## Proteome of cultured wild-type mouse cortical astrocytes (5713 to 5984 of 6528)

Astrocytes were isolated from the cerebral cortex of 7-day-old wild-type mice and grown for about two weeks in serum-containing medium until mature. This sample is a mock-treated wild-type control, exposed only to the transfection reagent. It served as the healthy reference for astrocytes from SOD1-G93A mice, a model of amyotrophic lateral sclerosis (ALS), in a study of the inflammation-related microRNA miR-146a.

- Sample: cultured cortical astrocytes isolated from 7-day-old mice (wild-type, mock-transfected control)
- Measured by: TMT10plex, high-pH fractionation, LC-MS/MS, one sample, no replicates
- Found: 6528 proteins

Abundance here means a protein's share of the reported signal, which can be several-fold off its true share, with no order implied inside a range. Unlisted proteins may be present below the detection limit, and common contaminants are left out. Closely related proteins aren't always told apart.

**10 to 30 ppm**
gene,protein_name
2310057M21Rik,Protein 2310057M21Rik
4931406P16RIK,Protein 4931406P16Rik
Aar2,Protein AAR2 homolog
Abhd2,Monoacylglycerol lipase ABHD2
ACE,Angiotensin-converting enzyme
Acot2,"Acyl-coenzyme A thioesterase 2, mitochondrial"
ACTR6,Actin-related protein 6
Afg1l,AFG1-like ATPase
Aim2,Interferon-inducible protein AIM2
Alkbh1,Nucleic acid dioxygenase ALKBH1
Ambra1,Activating molecule in BECN1-regulated autophagy protein 1
Ammecr1l,AMMECR1-like protein
Ap3m2,AP-3 complex subunit mu-2
Ap3s2,AP-3 complex subunit sigma-2
Ap5z1,AP-5 complex subunit zeta-1
ARHGAP26,Rho GTPase-activating protein 26
Atp5mf,"ATP synthase F(0) complex subunit f, mitochondrial"
Atxn7l3b,Ataxin-7-like protein 3B
Avil,Advillin
B4galt1,"Beta-1,4-galactosyltransferase 1"
B9D1,B9 domain-containing protein 1
Bbs1,BBSome complex member BBS1
Bloc1s4,Biogenesis of lysosome-related organelles complex 1 subunit 4
BRPF1,Protein Brpf1
C1galt1,Glycoprotein-N-acetylgalactosamine 3-beta-galactosyltransferase 1
C1galt1c1,C1GALT1-specific chaperone 1
C2cd2,C2 domain-containing protein 2
CALCOCO1,Calcium-binding and coiled-coil domain-containing protein 1
CAMKK1,Calcium/calmodulin-dependent protein kinase kinase 1
Casq1,Calsequestrin-1
CBLL1,E3 ubiquitin-protein ligase Hakai
CCM2,Cerebral cavernous malformations protein 2 homolog
CCNC,Cyclin-C
CCPG1,"Cell cycle progression 1, isoform CRA_d"
Cd180,CD180 antigen
Cd2bp2,CD2 antigen cytoplasmic tail-binding protein 2
Cdk9,Cyclin-dependent kinase 9
Chlsn,Cholesin
CHTF18,"CTF18, chromosome transmission fidelity factor 18 homolog (S. cerevisiae), isoform CRA_a"
CNEP1R1,Nuclear envelope phosphatase-regulatory subunit 1
Cnnm4,Metal transporter CNNM4
CNOT7,CCR4-NOT transcription complex subunit 7
Coa3,"Cytochrome c oxidase assembly factor 3 homolog, mitochondrial"
COMMD6,COMM domain containing 6
Crlf1,Cytokine receptor-like factor 1
Ctu1,Cytoplasmic tRNA 2-thiolation protein 1
Cwc15,Spliceosome-associated protein CWC15 homolog
Cwc27,Spliceosome-associated protein CWC27 homolog
Cyba,Cytochrome b-245 light chain
Cyp4v3,Cytochrome P450 4V2
Cyth3,Cytohesin-3
Dalrd3,DALR anticodon-binding domain-containing protein 3
Ddx59,Probable ATP-dependent RNA helicase DDX59
Dennd2b,DENN domain-containing protein 2B
Derl2,Derlin-2
Dgkq,Diacylglycerol kinase theta
Dhps,Deoxyhypusine synthase
Dhx58,ATP-dependent RNA helicase DHX58
Dlgap5,Disks large-associated protein 5
DNM3,Dynamin-3
Dnph1,5-hydroxymethyl-dUMP N-hydrolase
Dok3,Docking protein 3
Dync2i2,Cytoplasmic dynein 2 intermediate chain 2
Eif2s3y,"Eukaryotic translation initiation factor 2 subunit 3, Y-linked"
Entpd3,Ectonucleoside triphosphate diphosphohydrolase 3
Ep300,Histone acetyltransferase p300
Eral1,"GTPase Era, mitochondrial"
EXOC6,Exocyst complex component 6
Fam162a,Protein FAM162A
Fbh1,F-box DNA helicase 1
Fcgrt,IgG receptor FcRn large subunit p51
Fhip2b,FHF complex subunit HOOK-interacting protein 2B
Flvcr1,Choline/ethanolamine transporter FLVCR1
FMN1,Formin-1
Foxo3,Forkhead box protein O3
Frmd6,FERM domain-containing protein 6
GALNT12,Polypeptide N-acetylgalactosaminyltransferase
Gdap1,Ganglioside-induced differentiation-associated protein 1
Gdap2,Ganglioside-induced differentiation-associated protein 2
GM340,Protein Gm340
GMEB2,Glucocorticoid modulatory element-binding protein 2
GMFG,Glia maturation factor gamma
Gpr37l1,G-protein coupled receptor 37-like 1
Gtf2a1,Transcription initiation factor IIA subunit 1
GTF2H1,General transcription factor IIH subunit 1
Haus7,HAUS augmin-like complex subunit 7
Hdhd5,Haloacid dehalogenase-like hydrolase domain-containing 5
Hif1an,Hypoxia-inducible factor 1-alpha inhibitor
Hpgds,Hematopoietic prostaglandin D synthase
HPS5,Hermansky-Pudlak syndrome 5 protein homolog
Hspbap1,HSPB1-associated protein 1
Ift22,Intraflagellar transport protein 22 homolog
IFT57,Intraflagellar transport protein 57 homolog
Ift70b,Tetratricopeptide repeat protein 30
Imp3,U3 small nucleolar ribonucleoprotein protein IMP3
Irf2bp1,Interferon regulatory factor 2-binding protein 1
Itga2,Integrin alpha-2
Kat6b,Histone acetyltransferase KAT6B
KCTD17,Protein Kctd17
KCTD5,BTB/POZ domain-containing protein KCTD5
KDM5A,Lysine-specific demethylase 5A
KIF14,Kinesin-like protein KIF14
Kif20a,Kinesin-like protein KIF20A
KNOP1,Lysine-rich nucleolar protein 1
Lacc1,Purine nucleoside phosphorylase LACC1
Lama1,Laminin subunit alpha-1
Lamtor3,Ragulator complex protein LAMTOR3
Lamtor5,Ragulator complex protein LAMTOR5
LENG8,"Leukocyte receptor cluster (LRC) member 8, isoform CRA_a"
LOXL3,Lysyl oxidase homolog 3
Lrch4,Leucine-rich repeat and calponin homology domain-containing protein 4
LRMP,Lymphoid-restricted membrane protein
Lrrc42,Leucine-rich repeat-containing protein 42
Lrrc58,Leucine-rich repeat-containing protein 58
MALSU1,
Map3k11,Mitogen-activated protein kinase kinase kinase 11
Mapkapk3,MAP kinase-activated protein kinase 3
Marchf6,E3 ubiquitin-protein ligase MARCHF6
Mastl,Serine/threonine-protein kinase greatwall
Mbtps2,Membrane-bound transcription factor site-2 protease
Mcat,"Malonyl-CoA-acyl carrier protein transacylase, mitochondrial"
METTL17,"Methyltransferase-like protein 17, mitochondrial"
METTL3,N6-adenosine-methyltransferase subunit METTL3
MFSD8,Major facilitator superfamily domain-containing protein 8
MKL1,MKL/myocardin-like protein 1
Mocos,Molybdenum cofactor sulfurase
Mrpl14,Large ribosomal subunit protein uL14m
Mrpl27,Large ribosomal subunit protein bL27m
Mrpl30,Large ribosomal subunit protein uL30m
Mrpl48,Large ribosomal subunit protein mL48
Mrpl50,Large ribosomal subunit protein mL50
mt-Nd3,NADH-ubiquinone oxidoreductase chain 3
Mterf3,"Transcription termination factor 3, mitochondrial"
Mtg1,Mitochondrial ribosome-associated GTPase 1
Mtmr7,Phosphatidylinositol-3-phosphate phosphatase MTMR7
Mtres1,Mitochondrial transcription rescue factor 1
Mtrf1l,"Peptide chain release factor 1-like, mitochondrial"
Myo19,Unconventional myosin-XIX
Nav1,Neuron navigator 1
NBR1,Neighbor of Brca1 gene 1
Ncald,Neurocalcin-delta
Ncoa7,Nuclear receptor coactivator 7
Ndufaf6,"NADH dehydrogenase (ubiquinone) complex I, assembly factor 6"
Ndufb6,NADH dehydrogenase [ubiquinone] 1 beta subcomplex subunit 6
Nfic,Nuclear factor 1 C-type
NGEF,Ephexin-1
Nhp2,H/ACA ribonucleoprotein complex subunit 2
Nlrp3,"NACHT, LRR and PYD domains-containing protein 3"
Nme1,Nucleoside diphosphate kinase A
Nme4,"Nucleoside diphosphate kinase, mitochondrial"
NOL8,Nucleolar protein 8
Nova1,RNA-binding protein Nova-1
Npm3,Nucleoplasmin-3
NUDT4,Diphosphoinositol polyphosphate phosphohydrolase 2
Ociad2,OCIA domain-containing protein 2
P10404,MLV-related proviral Env polyprotein
Pan2,PAN2-PAN3 deadenylation complex catalytic subunit Pan2
Pask,PAS domain-containing serine/threonine-protein kinase
Pde2a,"cGMP-dependent 3',5'-cyclic phosphodiesterase"
Pdss2,All trans-polyprenyl-diphosphate synthase PDSS2
Pdzd11,PDZ domain-containing protein 11
Pex13,Peroxisomal membrane protein PEX13
Pex16,Peroxisomal membrane protein PEX16
Pex2,Peroxisome biogenesis factor 2
Pex7,Peroxisomal targeting signal 2 receptor
Pfkfb4,"6-phosphofructo-2-kinase/fructose-2,6-bisphosphatase 4"
PHF14,PHD finger protein 14
Pitpnm2,Membrane-associated phosphatidylinositol transfer protein 2
Pnpla2,Patatin-like phospholipase domain-containing protein 2
POLE3,DNA polymerase epsilon subunit 3
Polr2i,DNA-directed RNA polymerase II subunit RPB9
Pomgnt1,"Protein O-linked-mannose beta-1,2-N-acetylglucosaminyltransferase 1"
Pomt1,Protein O-mannosyl-transferase 1
Pop7,Ribonuclease P protein subunit p20
PPP1R11,Protein phosphatase 1 regulatory subunit 11
PPT2,Lysosomal thioesterase PPT2
Prkaa2,5'-AMP-activated protein kinase catalytic subunit alpha-2
Prodh,"Proline dehydrogenase 1, mitochondrial"
PSMB9,Proteasome subunit beta type
Psmg2,Proteasome assembly chaperone 2
Ptcd2,"Pentatricopeptide repeat-containing protein 2, mitochondrial"
Pym1,Partner of Y14 and mago
Q3TTL0,Uncharacterized protein C3orf38 homolog
RAB40C,Ras-related protein Rab-40C
RAD18,E3 ubiquitin-protein ligase RAD18
Rad54l,DNA repair and recombination protein RAD54-like
RASAL3,RAS protein activator-like-3
Rassf8,Ras association domain-containing protein 8
Rbck1,RanBP-type and C3HC4-type zinc finger-containing protein 1
RCOR3,REST corepressor 3
Reep4,Receptor expression-enhancing protein 4
RGS19,Regulator of G-protein-signaling 19
Ric8b,Chaperone Ric-8B
Rlig1,RNA ligase 1
Rnaseh2b,Ribonuclease H2 subunit B
Rnf149,E3 ubiquitin-protein ligase RNF149
Rnf216,E3 ubiquitin-protein ligase RNF216
Rpp14,Ribonuclease P protein subunit p14
Rprd1a,Regulation of nuclear pre-mRNA domain-containing protein 1A
RPRD1B,Regulation of nuclear pre-mRNA domain-containing protein 1B
Rrn3,RNA polymerase I-specific transcription initiation factor RRN3
Rsph1,Radial spoke head 1 homolog
Scd1,Acyl-CoA desaturase 1
Scmh1,Polycomb protein SCMH1
Selenot,Thioredoxin reductase-like selenoprotein T
Sfswap,"Splicing factor, suppressor of white-apricot homolog"
Sipa1l3,Signal-induced proliferation-associated 1-like protein 3
SIRT3,NAD-dependent protein deacetylase sirtuin-3
SLC25A21,Mitochondrial 2-oxodicarboxylate carrier
Slc2a13,Proton myo-inositol cotransporter
Slc2a3,"Solute carrier family 2, facilitated glucose transporter member 3"
Slc30a5,Proton-coupled zinc antiporter SLC30A5
Slc38a7,Sodium-coupled neutral amino acid transporter 7
Smap2,Stromal membrane-associated protein 2
Smarcd2,SWI/SNF-related matrix-associated actin-dependent regulator of chromatin subfamily D member 2
Smc6,Structural maintenance of chromosomes protein 6
Smg6,Telomerase-binding protein EST1A
Smg9,Nonsense-mediated mRNA decay factor SMG9
Smug1,Single-strand selective monofunctional uracil DNA glycosylase
Snip1,Smad nuclear-interacting protein 1
Snrpd1,Small nuclear ribonucleoprotein Sm D1
SSH2,Protein phosphatase Slingshot homolog 2
St3gal4,"CMP-N-acetylneuraminate-beta-galactosamide-alpha-2,3-sialyltransferase 4"
ST8SIA4,"CMP-N-acetylneuraminate-poly-alpha-2,8-sialyltransferase"
Stk11ip,Serine/threonine-protein kinase 11-interacting protein
STK16,Serine/threonine-protein kinase 16
STK19,"MCG134593, isoform CRA_a"
Stmn3,Stathmin-3
Syf2,Pre-mRNA-splicing factor SYF2
SYNPO,Synaptopodin
Tasor2,Protein TASOR 2
Tep1,Telomerase protein component 1
Terf2ip,Telomeric repeat-binding factor 2-interacting protein 1
Timm9,Mitochondrial import inner membrane translocase subunit Tim9
Tlk1,Serine/threonine-protein kinase tousled-like 1
Tmed8,Protein TMED8
Tmem106a,Transmembrane protein 106A
Tmem128,Transmembrane protein 128
TMEM143,Transmembrane protein 143
TMEM70,"Transmembrane protein 70, mitochondrial"
Tmem87b,Transmembrane protein 87B
TNIP1,TNFAIP3-interacting protein 1
TPD52,Tumor protein D52
TRABD,TraB domain-containing protein
Traf6,TNF receptor-associated factor 6
Trex1,Three-prime repair exonuclease 1
TRIM21,E3 ubiquitin-protein ligase TRIM21
TRPM7,Transient receptor potential cation channel subfamily M member 7
TRPS1,"Trichorhinophalangeal syndrome I (Human), isoform CRA_b"
Tsen2,tRNA-splicing endonuclease subunit Sen2
TSSC4,Protein TSSC4
Ttc8,Tetratricopeptide repeat protein 8
Ttc9c,Tetratricopeptide repeat protein 9C
TWISTNB,DNA-directed RNA polymerase I subunit RPA43
Twsg1,Twisted gastrulation protein homolog 1
Uba7,Ubiquitin-like modifier-activating enzyme 7
Ubash3b,Ubiquitin-associated and SH3 domain-containing protein B
UBE2C,Ubiquitin-conjugating enzyme E2 C
UBE2I,SUMO-conjugating enzyme
Uhrf2,E3 ubiquitin-protein ligase UHRF2
USP3,Ubiquitin carboxyl-terminal hydrolase 3
VIMP,"Histocompatibility 47, isoform CRA_b"
Wdr24,GATOR2 complex protein WDR24
WDR83,WD repeat domain-containing protein 83
Yeats4,YEATS domain-containing protein 4
Zcchc17,Zinc finger CCHC domain-containing protein 17
Zfp423,Zinc finger protein 423
Zfp428,Zinc finger protein 428
Znf207,BUB3-interacting and GLEBS motif-containing protein ZNF207
Znf219,Zinc finger protein 219
Znf655,Zinc finger protein 655
Znf771,Zinc finger protein 771